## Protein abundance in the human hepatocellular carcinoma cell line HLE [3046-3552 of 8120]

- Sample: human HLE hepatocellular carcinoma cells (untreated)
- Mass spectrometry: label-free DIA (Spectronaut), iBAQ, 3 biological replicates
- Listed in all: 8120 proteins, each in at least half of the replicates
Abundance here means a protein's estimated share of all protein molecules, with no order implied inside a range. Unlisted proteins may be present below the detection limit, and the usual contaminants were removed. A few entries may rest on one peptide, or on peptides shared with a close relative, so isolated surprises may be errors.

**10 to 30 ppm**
- AAGAB – Alpha- and gamma-adaptin-binding protein p34
- AAK1 – AP2-associated protein kinase 1
- AAMDC – Mth938 domain-containing protein
- AARS2 – Alanine--tRNA ligase, mitochondrial
- ABCF3 – ATP-binding cassette sub-family F member 3
- ABHD10 – Palmitoyl-protein thioesterase ABHD10, mitochondrial
- ABHD11 – sn-1-specific diacylglycerol lipase ABHD11
- ACAD9 – Complex I assembly factor ACAD9, mitochondrial
- ACBD5 – Acyl-CoA-binding domain-containing protein 5
- ACBD6 – Acyl-CoA-binding domain-containing protein 6
- ACOT8 – Acyl-coenzyme A thioesterase 8
- ACP2 – Lysosomal acid phosphatase
- ACSL1 – Long-chain-fatty-acid--CoA ligase 1
- ACTR5 – Actin-related protein 5
- ADAM10 – Disintegrin and metalloproteinase domain-containing protein 10
- ADAM9 – Disintegrin and metalloproteinase domain-containing protein 9
- ADNP – Activity-dependent neuroprotector homeobox protein
- AIRIM – AFG2-interacting ribosome maturation factor
- AJUBA – LIM domain-containing protein ajuba
- AKT2 – RAC-beta serine/threonine-protein kinase
- ALG1 – Chitobiosyldiphosphodolichol beta-mannosyltransferase
- AP1S2 – AP-1 complex subunit sigma-2
- APOE – Apolipoprotein E
- ARHGAP35 – Rho GTPase-activating protein 35
- ARHGEF12 – Rho guanine nucleotide exchange factor 12
- ARHGEF2 – Rho guanine nucleotide exchange factor 2
- ARID1A – AT-rich interactive domain-containing protein 1A
- ARK2N – Protein ARK2N
- ARL2BP – ADP-ribosylation factor-like protein 2-binding protein
- ARL6IP6 – ADP-ribosylation factor-like protein 6-interacting protein 6
- ARMCX3 – Armadillo repeat-containing X-linked protein 3
- ARMT1 – Damage-control phosphatase ARMT1
- ASL – Argininosuccinate lyase
- ATG101 – Autophagy-related protein 101
- ATG7 – Ubiquitin-like modifier-activating enzyme ATG7
- ATL2 – Atlastin-2
- ATP2B1 – Plasma membrane calcium-transporting ATPase 1
- ATP5IF1 – ATPase inhibitor, mitochondrial
- ATP6V1H – V-type proton ATPase subunit H
- AURKA – Aurora kinase A
- BCKDHA – 2-oxoisovalerate dehydrogenase subunit alpha, mitochondrial
- BCS1L – Mitochondrial chaperone BCS1
- BLOC1S1 – Biogenesis of lysosome-related organelles complex 1 subunit 1
- BMS1 – Ribosome biogenesis protein BMS1 homolog
- BOLA3 – BolA-like protein 3
- BRCC3 – Lys-63-specific deubiquitinase BRCC36
- BRD4 – Bromodomain-containing protein 4
- BRD8 – Bromodomain-containing protein 8
- BRK1 – Protein BRICK1
- BROX – BRO1 domain-containing protein BROX
- C10orf67 – Uncharacterized protein C10orf67, mitochondrial
- C1orf52 – UPF0690 protein C1orf52
- C2orf49 – Ashwin
- C2orf72 – Uncharacterized protein C2orf72
- C5orf24 – UPF0461 protein C5orf24
- C6orf132 – Uncharacterized protein C6orf132
- CAB39 – Calcium-binding protein 39
- CANT1 – Soluble calcium-activated nucleotidase 1
- CARMIL1 – F-actin-uncapping protein LRRC16A
- CASK – Peripheral plasma membrane protein CASK
- CAVIN2 – Caveolae-associated protein 2
- CBX8 – Chromobox protein homolog 8
- CC2D1A – Coiled-coil and C2 domain-containing protein 1A
- CCDC166 – Coiled-coil domain-containing protein 166
- CCDC43 – Coiled-coil domain-containing protein 43
- CCN2 – CCN family member 2
- CCNK – Cyclin-K
- CD47 – Leukocyte surface antigen CD47
- CDC40 – Pre-mRNA-processing factor 17
- CDCA5 – Sororin
- CDK9 – Cyclin-dependent kinase 9
- CDKAL1 – Threonylcarbamoyladenosine tRNA methylthiotransferase
- CDKN2AIP – CDKN2A-interacting protein
- CENPV – Centromere protein V
- CEP170 – Centrosomal protein of 170 kDa
- CERT1 – Ceramide transfer protein
- CFAP36 – Cilia- and flagella-associated protein 36
- CFDP1 – Craniofacial development protein 1
- CHAC2 – Glutathione-specific gamma-glutamylcyclotransferase 2
- CHCHD1 – Small ribosomal subunit protein mS37
- CHD1L – Chromodomain-helicase-DNA-binding protein 1-like
- CHD8 – Chromodomain-helicase-DNA-binding protein 8
- CHM – Rab proteins geranylgeranyltransferase component A 1
- CHMP2B – Charged multivesicular body protein 2b
- CHTF18 – Chromosome transmission fidelity protein 18 homolog
- CHUK – Inhibitor of nuclear factor kappa-B kinase subunit alpha
- CHURC1 – Protein Churchill
- CLCC1 – Chloride channel CLIC-like protein 1
- CMBL – Carboxymethylenebutenolidase homolog
- CNPY4 – Protein canopy homolog 4
- COA6 – Cytochrome c oxidase assembly factor 6 homolog
- COPRS – Coordinator of PRMT5 and differentiation stimulator
- COPS7B – COP9 signalosome complex subunit 7b
- COQ9 – Ubiquinone biosynthesis protein COQ9, mitochondrial
- COX7C – Cytochrome c oxidase subunit 7C, mitochondrial
- CPPED1 – Serine/threonine-protein phosphatase CPPED1
- CPSF1 – Cleavage and polyadenylation specificity factor subunit 1
- CPSF2 – Cleavage and polyadenylation specificity factor subunit 2
- CPSF4 – Cleavage and polyadenylation specificity factor subunit 4
- CRIP1 – Cysteine-rich protein 1
- CSDC2 – Cold shock domain-containing protein C2
- CSRP2 – Cysteine and glycine-rich protein 2
- CST3 – Cystatin-C
- CTPS2 – CTP synthase 2
- CTR9 – RNA polymerase-associated protein CTR9 homolog
- CUL5 – Cullin-5
- CUSTOS – Protein CUSTOS
- CWC22 – Pre-mRNA-splicing factor CWC22 homolog
- DAB2 – Disabled homolog 2
- DAPK3 – Death-associated protein kinase 3
- DCAF16 – DDB1- and CUL4-associated factor 16
- DCAF8 – DDB1- and CUL4-associated factor 8
- DCUN1D1 – DCN1-like protein 1
- DDB2 – DNA damage-binding protein 2
- DDX20 – Probable ATP-dependent RNA helicase DDX20
- DDX51 – ATP-dependent RNA helicase DDX51
- DESI1 – Desumoylating isopeptidase 1
- DHPS – Deoxyhypusine synthase
- DHRS7 – Dehydrogenase/reductase SDR family member 7
- DHX29 – ATP-dependent RNA helicase DHX29
- DHX33 – ATP-dependent RNA helicase DHX33
- DHX36 – ATP-dependent DNA/RNA helicase DHX36
- DHX37 – Probable ATP-dependent RNA helicase DHX37
- DIP2B – Disco-interacting protein 2 homolog B
- DLG1 – Disks large homolog 1
- DMAC1 – Distal membrane-arm assembly complex protein 1
- DNAAF10 – Dynein axonemal assembly factor 10
- DNAJB12 – DnaJ homolog subfamily B member 12
- DNAJB6 – DnaJ homolog subfamily B member 6
- DNMBP – Dynamin-binding protein
- DOCK7 – Dedicator of cytokinesis protein 7
- DSG2 – Desmoglein-2
- DST – Dystonin
- DYNLL2 – Dynein light chain 2, cytoplasmic
- EDC3 – Enhancer of mRNA-decapping protein 3
- EED – Polycomb protein EED
- EI24 – Etoposide-induced protein 2.4 homolog
- EIF2D – Eukaryotic translation initiation factor 2D
- EIPR1 – EARP and GARP complex-interacting protein 1
- EMC8 – ER membrane protein complex subunit 8
- ENDOD1 – Endonuclease domain-containing 1 protein
- EPDR1 – Mammalian ependymin-related protein 1
- EPS15 – Epidermal growth factor receptor substrate 15
- ERCC6L – DNA excision repair protein ERCC-6-like
- ESYT2 – Extended synaptotagmin-2
- ETFDH – Electron transfer flavoprotein-ubiquinone oxidoreductase, mitochondrial
- EXOC1 – Exocyst complex component 1
- EXOC3 – Exocyst complex component 3
- EXOC4 – Exocyst complex component 4
- EXOG – Nuclease EXOG, mitochondrial
- FAH – Fumarylacetoacetase
- FAM114A2 – Protein FAM114A2
- FAM120A – Constitutive coactivator of PPAR-gamma-like protein 1
- FAM133B – Protein FAM133B
- FAM177A1 – Protein FAM177A1
- FAM32A – Protein FAM32A
- FBXO17 – F-box only protein 17
- FBXO22 – F-box only protein 22
- FBXO4 – F-box only protein 4
- FECH – Ferrochelatase, mitochondrial
- FITM2 – Acyl-coenzyme A diphosphatase FITM2
- FLOT2 – Flotillin-2
- FNDC3B – Fibronectin type III domain-containing protein 3B
- FOSL1 – Fos-related antigen 1
- FOXK1 – Forkhead box protein K1
- FOXK2 – Forkhead box protein K2
- FTL – Ferritin light chain
- FYTTD1 – UAP56-interacting factor
- GABARAP – Gamma-aminobutyric acid receptor-associated protein
- GAGE10 – G antigen 10
- GAK – Cyclin-G-associated kinase
- GAPVD1 – GTPase-activating protein and VPS9 domain-containing protein 1
- GBE1 – 1,4-alpha-glucan-branching enzyme
- GCDH – Glutaryl-CoA dehydrogenase, mitochondrial
- GCFC2 – Intron Large complex component GCFC2
- GCSH – Glycine cleavage system H protein, mitochondrial
- GEMIN7 – Gem-associated protein 7
- GFER – FAD-linked sulfhydryl oxidase ALR
- GGCX – Vitamin K-dependent gamma-carboxylase
- GHITM – Growth hormone-inducible transmembrane protein
- GIT1 – ARF GTPase-activating protein GIT1
- GLE1 – mRNA export factor GLE1
- GLMN – Glomulin
- GLUL – Glutamine synthetase
- GMDS – GDP-mannose 4,6 dehydratase
- GOLGA2 – Golgin subfamily A member 2
- GOLGA3 – Golgin subfamily A member 3
- GON7 – EKC/KEOPS complex subunit GON7
- GPAA1 – GPI-anchor transamidase component GPAA1
- GPHN – Gephyrin
- GPX1 – Glutathione peroxidase 1
- GRIPAP1 – GRIP1-associated protein 1
- GRK2 – Beta-adrenergic receptor kinase 1
- GSK3A – Glycogen synthase kinase-3 alpha
- GSPT2 – Eukaryotic peptide chain release factor GTP-binding subunit ERF3B
- GTF2A1 – Transcription initiation factor IIA subunit 1
- GTF2H2 – General transcription factor IIH subunit 2
- GTF3C3 – General transcription factor 3C polypeptide 3
- GUK1 – Guanylate kinase
- GULP1 – PTB domain-containing engulfment adapter protein 1
- H1-10 – Histone H1.10
- HACL1 – 2-hydroxyacyl-CoA lyase 1
- HAX1 – HCLS1-associated protein X-1
- HEATR1 – HEAT repeat-containing protein 1
- HECTD1 – E3 ubiquitin-protein ligase HECTD1
- HLA-C – HLA class I histocompatibility antigen, C alpha chain
- HMCES – Abasic site processing protein HMCES
- HMGCL – Hydroxymethylglutaryl-CoA lyase, mitochondrial
- HMMR – Hyaluronan mediated motility receptor
- HRAS – GTPase HRas
- HS2ST1 – Heparan sulfate 2-O-sulfotransferase 1
- HSPA14 – Heat shock 70 kDa protein 14
- HSPB8 – Heat shock protein beta-8
- IBA57 – Iron-sulfur cluster assembly factor IBA57, mitochondrial
- IFITM3 – Interferon-induced transmembrane protein 3
- IGFBP3 – Insulin-like growth factor-binding protein 3
- IKBKG – NF-kappa-B essential modulator
- IRF2BPL – Probable E3 ubiquitin-protein ligase IRF2BPL
- IRF3 – Interferon regulatory factor 3
- ISCA2 – Iron-sulfur cluster assembly 2 homolog, mitochondrial
- ISY1 – Pre-mRNA-splicing factor ISY1 homolog
- JUN – Transcription factor Jun
- KANK2 – KN motif and ankyrin repeat domain-containing protein 2
- KCMF1 – E3 ubiquitin-protein ligase KCMF1
- KCT2 – Keratinocyte-associated transmembrane protein 2
- KDM2A – Lysine-specific demethylase 2A
- KDM3B – Lysine-specific demethylase 3B
- KIF20A – Kinesin-like protein KIF20A
- KNSTRN – Small kinetochore-associated protein
- KRI1 – Protein KRI1 homolog
- L3HYPDH – Trans-3-hydroxy-L-proline dehydratase
- LANCL2 – LanC-like protein 2
- LARP7 – La-related protein 7
- LEO1 – RNA polymerase-associated protein LEO1
- LIG3 – DNA ligase 3
- LIMD1 – LIM domain-containing protein 1
- LMAN2L – VIP36-like protein
- LNPK – Endoplasmic reticulum junction formation protein lunapark
- LRRFIP1 – Leucine-rich repeat flightless-interacting protein 1
- LRRFIP2 – Leucine-rich repeat flightless-interacting protein 2
- LRSAM1 – E3 ubiquitin-protein ligase LRSAM1
- LYPLAL1 – Lysophospholipase-like protein 1
- LZTFL1 – Leucine zipper transcription factor-like protein 1
- MAFF – Transcription factor MafF
- MAGOH – Protein mago nashi homolog
- MAN1A1 – Mannosyl-oligosaccharide 1,2-alpha-mannosidase IA
- MAP1S – Microtubule-associated protein 1S
- MAPKAPK2 – MAP kinase-activated protein kinase 2
- MBD2 – Methyl-CpG-binding domain protein 2
- MBD3 – Methyl-CpG-binding domain protein 3
- MBLAC2 – Acyl-coenzyme A thioesterase MBLAC2
- MCAT – Malonyl-CoA-acyl carrier protein transacylase, mitochondrial
- MDC1 – Mediator of DNA damage checkpoint protein 1
- ME1 – NADP-dependent malic enzyme
- MED15 – Mediator of RNA polymerase II transcription subunit 15
- MED18 – Mediator of RNA polymerase II transcription subunit 18
- METTL14 – N(6)-adenosine-methyltransferase non-catalytic subunit METTL14
- METTL5 – rRNA N(6)-adenosine-methyltransferase METTL5
- MFN2 – Mitofusin-2
- MGAT1 – Alpha-1,3-mannosyl-glycoprotein 2-beta-N-acetylglucosaminyltransferase
- MICAL1 – [F-actin]-monooxygenase MICAL1
- MICALL1 – MICAL-like protein 1
- MICOS10 – MICOS complex subunit MIC10
- MINPP1 – Multiple inositol polyphosphate phosphatase 1
- MLKL – Mixed lineage kinase domain-like protein
- MOB1A – MOB kinase activator 1A
- MOB2 – MOB kinase activator 2
- MRM3 – rRNA methyltransferase 3, mitochondrial
- MRPL10 – Large ribosomal subunit protein uL10m
- MRPL20 – Large ribosomal subunit protein bL20m
- MRPS10 – Small ribosomal subunit protein uS10m
- MRPS24 – Small ribosomal subunit protein uS3m
- MRPS30 – Large ribosomal subunit protein mL65
- MRPS5 – Small ribosomal subunit protein uS5m
- MSI2 – RNA-binding protein Musashi homolog 2
- MT2A – Metallothionein-2
- MTCH1 – Mitochondrial carrier homolog 1
- MTCL1 – Microtubule cross-linking factor 1
- MTHFD1L – Monofunctional C1-tetrahydrofolate synthase, mitochondrial
- MYO6 – Unconventional myosin-VI
- MZT2B – Mitotic-spindle organizing protein 2B
- NACC1 – Nucleus accumbens-associated protein 1
- NCBP3 – Nuclear cap-binding protein subunit 3
- NCDN – Neurochondrin
- NDUFA3 – NADH dehydrogenase [ubiquinone] 1 alpha subcomplex subunit 3
- NDUFB5 – NADH dehydrogenase [ubiquinone] 1 beta subcomplex subunit 5, mitochondrial
- NDUFB7 – NADH dehydrogenase [ubiquinone] 1 beta subcomplex subunit 7
- NDUFS4 – NADH dehydrogenase [ubiquinone] iron-sulfur protein 4, mitochondrial
- NELFCD – Negative elongation factor C/D
- NF2 – Merlin
- NFYB – Nuclear transcription factor Y subunit beta
- NKAP – NF-kappa-B-activating protein
- NMD3 – 60S ribosomal export protein NMD3
- NOL11 – Nucleolar protein 11
- NOPCHAP1 – NOP protein chaperone 1
- NRF1 – Nuclear respiratory factor 1
- NSRP1 – Nuclear speckle splicing regulatory protein 1
- NSUN4 – 5-cytosine rRNA methyltransferase NSUN4
- NSUN5 – 28S rRNA (cytosine-C(5))-methyltransferase
- NT5C – 5'(3')-deoxyribonucleotidase, cytosolic type
- NT5E – 5'-nucleotidase
- NUDT16L1 – Tudor-interacting repair regulator protein
- OARD1 – ADP-ribose glycohydrolase OARD1
- OAS3 – 2'-5'-oligoadenylate synthase 3
- OPA1 – Dynamin-like GTPase OPA1, mitochondrial
- OSBPL8 – Oxysterol-binding protein-related protein 8
- OXCT1 – Succinyl-CoA:3-ketoacid coenzyme A transferase 1, mitochondrial
- PAAF1 – Proteasomal ATPase-associated factor 1
- PACS1 – Phosphofurin acidic cluster sorting protein 1
- PACSIN3 – Protein kinase C and casein kinase substrate in neurons protein 3
- PAPSS2 – Bifunctional 3'-phosphoadenosine 5'-phosphosulfate synthase 2
- PARD3 – Partitioning defective 3 homolog
- PARN – Poly(A)-specific ribonuclease PARN
- PARP4 – Protein mono-ADP-ribosyltransferase PARP4
- PARVB – Beta-parvin
- PBXIP1 – Pre-B-cell leukemia transcription factor-interacting protein 1
- PCK2 – Phosphoenolpyruvate carboxykinase [GTP], mitochondrial
- PCM1 – Pericentriolar material 1 protein
- PCYT1A – Choline-phosphate cytidylyltransferase A
- PCYT1B – Choline-phosphate cytidylyltransferase B
- PDF – Peptide deformylase, mitochondrial
- PDIA5 – Protein disulfide-isomerase A5
- PDPR – Pyruvate dehydrogenase phosphatase regulatory subunit, mitochondrial
- PEG10 – Retrotransposon-derived protein PEG10
- PHLDB1 – Pleckstrin homology-like domain family B member 1
- PIGK – GPI-anchor transamidase
- PINX1 – PIN2/TERF1-interacting telomerase inhibitor 1
- PITPNA – Phosphatidylinositol transfer protein alpha isoform
- PLBD1 – Phospholipase B-like 1
- PLK1 – Serine/threonine-protein kinase PLK1
- PML – Protein PML
- POGLUT1 – Protein O-glucosyltransferase 1
- POLR1A – DNA-directed RNA polymerase I subunit RPA1
- POLR3C – DNA-directed RNA polymerase III subunit RPC3
- POLR3F – DNA-directed RNA polymerase III subunit RPC6
- POP4 – Ribonuclease P protein subunit p29
- POP7 – Ribonuclease P protein subunit p20
- POTEF – POTE ankyrin domain family member F
- PPCDC – Phosphopantothenoylcysteine decarboxylase
- PPIC – Peptidyl-prolyl cis-trans isomerase C
- PPM1A – Protein phosphatase 1A
- PPP3CB – Serine/threonine-protein phosphatase 2B catalytic subunit beta isoform
- PPP4R2 – Serine/threonine-protein phosphatase 4 regulatory subunit 2
- PRKCI – Protein kinase C iota type
- PRP4K – Serine/threonine-protein kinase PRP4 homolog
- PTBP3 – Polypyrimidine tract-binding protein 3
- PTPN23 – Tyrosine-protein phosphatase non-receptor type 23
- PUS1 – Pseudouridylate synthase 1 homolog
- PVR – Poliovirus receptor
- QPCTL – Glutaminyl-peptide cyclotransferase-like protein
- QRSL1 – Glutamyl-tRNA(Gln) amidotransferase subunit A, mitochondrial
- RAB12 – Ras-related protein Rab-12
- RAB24 – Ras-related protein Rab-24
- RAB33B – Ras-related protein Rab-33B
- RAB3B – Ras-related protein Rab-3B
- RAB3GAP1 – Rab3 GTPase-activating protein catalytic subunit
- RAB3GAP2 – Rab3 GTPase-activating protein non-catalytic subunit
- RAB4A – Ras-related protein Rab-4A
- RABEPK – Rab9 effector protein with kelch motifs
- RABGGTA – Geranylgeranyl transferase type-2 subunit alpha
- RAD51AP1 – RAD51-associated protein 1
- RANBP2 – E3 SUMO-protein ligase RanBP2
- RANBP9 – Ran-binding protein 9
- RASA1 – Ras GTPase-activating protein 1
- RBBP5 – Retinoblastoma-binding protein 5
- RBM12B – RNA-binding protein 12B
- RBM26 – RNA-binding protein 26
- RBM38 – RNA-binding protein 38
- RETREG3 – Reticulophagy regulator 3
- RFWD3 – E3 ubiquitin-protein ligase RFWD3
- RGPD8 – RANBP2-like and GRIP domain-containing protein 8
- RHOT2 – Mitochondrial Rho GTPase 2
- RIOX2 – Ribosomal oxygenase 2
- RIPK1 – Receptor-interacting serine/threonine-protein kinase 1
- RMDN3 – Regulator of microtubule dynamics protein 3
- RMI2 – RecQ-mediated genome instability protein 2
- RNGTT – mRNA-capping enzyme
- RP2 – Protein XRP2
- RPP25L – Ribonuclease P protein subunit p25-like protein
- RPUSD3 – Mitochondrial mRNA pseudouridine synthase RPUSD3
- RRAGB – Ras-related GTP-binding protein B
- RRAGC – Ras-related GTP-binding protein C
- RRP36 – Ribosomal RNA processing protein 36 homolog
- RRP7A – Ribosomal RNA-processing protein 7 homolog A
- RSRC2 – Arginine/serine-rich coiled-coil protein 2
- S100A16 – Protein S100-A16
- SCAMP2 – Secretory carrier-associated membrane protein 2
- SCD5 – Stearoyl-CoA desaturase 5
- SCO2 – Protein SCO2 homolog, mitochondrial
- SEC16A – Protein transport protein Sec16A
- SELENOI – Ethanolaminephosphotransferase 1
- SEMA3C – Semaphorin-3C
- SEPTIN6 – Septin-6
- SH3BP4 – SH3 domain-binding protein 4
- SH3PXD2B – SH3 and PX domain-containing protein 2B
- SHOC2 – Leucine-rich repeat protein SHOC-2
- SHTN1 – Shootin-1
- SIL1 – Nucleotide exchange factor SIL1
- SKIC3 – Superkiller complex protein 3
- SLAIN2 – SLAIN motif-containing protein 2
- SLC25A12 – Electrogenic aspartate/glutamate antiporter SLC25A12, mitochondrial
- SLC25A18 – Mitochondrial glutamate carrier 2
- SLC29A1 – Equilibrative nucleoside transporter 1
- SLC2A1 – Solute carrier family 2, facilitated glucose transporter member 1
- SLC30A1 – Proton-coupled zinc antiporter SLC30A1
- SLC4A1AP – Kanadaptin
- SMARCA1 – SWI/SNF-related matrix-associated actin-dependent regulator of chromatin subfamily A member 1
- SOX13 – Transcription factor SOX-13
- SPART – Spartin
- SPATS2 – Spermatogenesis-associated serine-rich protein 2
- SPC25 – Kinetochore protein Spc25
- SPOUT1 – 28S rRNA (uridine-N(3))-methyltransferase
- SPTLC2 – Serine palmitoyltransferase 2
- SRR – Serine racemase
- SS18 – Protein SSXT
- STAM2 – Signal transducing adapter molecule 2
- STAMBP – STAM-binding protein
- STARD3NL – STARD3 N-terminal-like protein
- STK26 – Serine/threonine-protein kinase 26
- STRIP1 – Striatin-interacting protein 1
- STXBP1 – Syntaxin-binding protein 1
- SUN1 – SUN domain-containing protein 1
- SUN2 – SUN domain-containing protein 2
- SYF2 – Pre-mRNA-splicing factor SYF2
- SYMPK – Symplekin
- TACC1 – Transforming acidic coiled-coil-containing protein 1
- TAF4B – Transcription initiation factor TFIID subunit 4B
- TARS2 – Threonine--tRNA ligase, mitochondrial
- TARS3 – Threonine--tRNA ligase 2, cytoplasmic
- TBC1D10B – TBC1 domain family member 10B
- TBC1D9B – TBC1 domain family member 9B
- TBK1 – Serine/threonine-protein kinase TBK1
- TBL1XR1 – F-box-like/WD repeat-containing protein TBL1XR1
- TBPL1 – TATA box-binding protein-like 1
- TELO2 – Telomere length regulation protein TEL2 homolog
- TEX10 – Testis-expressed protein 10
- TEX36 – Testis-expressed protein 36
- TFCP2 – Alpha-globin transcription factor CP2
- TGFB1 – Transforming growth factor beta-1 proprotein
- THAP11 – THAP domain-containing protein 11
- THOC2 – THO complex subunit 2
- THOC5 – THO complex subunit 5
- THOC7 – THO complex subunit 7
- TIMM17B – Mitochondrial import inner membrane translocase subunit Tim17-B
- TIMM21 – Mitochondrial import inner membrane translocase subunit Tim21
- TIMM8A – Mitochondrial import inner membrane translocase subunit Tim8 A
- TIMM8B – Mitochondrial import inner membrane translocase subunit Tim8 B
- TMED1 – Transmembrane emp24 domain-containing protein 1
- TMEM115 – Transmembrane protein 115
- TMEM167A – Protein kish-A
- TMEM263 – Transmembrane protein 263
- TMEM41B – Transmembrane protein 41B
- TMX4 – Thioredoxin-related transmembrane protein 4
- TOM1 – Target of Myb1 membrane trafficking protein
- TOM1L1 – TOM1-like protein 1
- TOMM5 – Mitochondrial import receptor subunit TOM5 homolog
- TOX4 – TOX high mobility group box family member 4
- TRIM21 – E3 ubiquitin-protein ligase TRIM21
- TRIM26 – Tripartite motif-containing protein 26
- TRIM47 – E3 ubiquitin-protein ligase TRIM47
- TRIP12 – E3 ubiquitin-protein ligase TRIP12
- TRMT1 – tRNA (guanine(26)-N(2))-dimethyltransferase
- TRNT1 – CCA tRNA nucleotidyltransferase 1, mitochondrial
- TSPO – Translocator protein
- TTC27 – Tetratricopeptide repeat protein 27
- TTC5 – Tetratricopeptide repeat protein 5
- TUBGCP2 – Gamma-tubulin complex component 2
- TUFT1 – Tuftelin
- UBE2B – Ubiquitin-conjugating enzyme E2 B
- UBE3A – Ubiquitin-protein ligase E3A
- UBE4A – Ubiquitin conjugation factor E4 A
- UBE4B – Ubiquitin conjugation factor E4 B
- UBL7 – Ubiquitin-like protein 7
- UEVLD – Ubiquitin-conjugating enzyme E2 variant 3
- UFSP2 – Ufm1-specific protease 2
- UNC119B – Protein unc-119 homolog B
- UPF2 – Regulator of nonsense transcripts 2
- URB2 – Unhealthy ribosome biogenesis protein 2 homolog
- USP48 – Ubiquitin carboxyl-terminal hydrolase 48
- UTP25 – U3 small nucleolar RNA-associated protein 25 homolog
- UTP3 – Something about silencing protein 10
- UTP6 – U3 small nucleolar RNA-associated protein 6 homolog
- VKORC1 – Vitamin K epoxide reductase complex subunit 1
- VMA12 – Vacuolar ATPase assembly protein VMA12
- VPS18 – Vacuolar protein sorting-associated protein 18 homolog
- VPS33A – Vacuolar protein sorting-associated protein 33A
- VPS36 – Vacuolar protein-sorting-associated protein 36
- VPS45 – Vacuolar protein sorting-associated protein 45
- VRK2 – Serine/threonine-protein kinase VRK2
- WDFY1 – WD repeat and FYVE domain-containing protein 1
- WDR3 – WD repeat-containing protein 3
- WDR45B – WD repeat domain phosphoinositide-interacting protein 3
- WDR54 – WD repeat-containing protein 54
- WDR75 – WD repeat-containing protein 75
- WFS1 – Wolframin
- XAB2 – Pre-mRNA-splicing factor SYF1
- XIAP – E3 ubiquitin-protein ligase XIAP
- YBEY – Endoribonuclease YbeY
- YIPF5 – Protein YIPF5
- YJU2 – Splicing factor YJU2
- YLPM1 – YLP motif-containing protein 1
- YTHDC2 – 3'-5' RNA helicase YTHDC2
- YY1 – Transcriptional repressor protein YY1
- ZC3H11A – Zinc finger CCCH domain-containing protein 11A
- ZNF622 – Cytoplasmic 60S subunit biogenesis factor ZNF622
- ZNHIT2 – Zinc finger HIT domain-containing protein 2
- ZWINT – Outer kinetochore KNL1 complex subunit ZWINT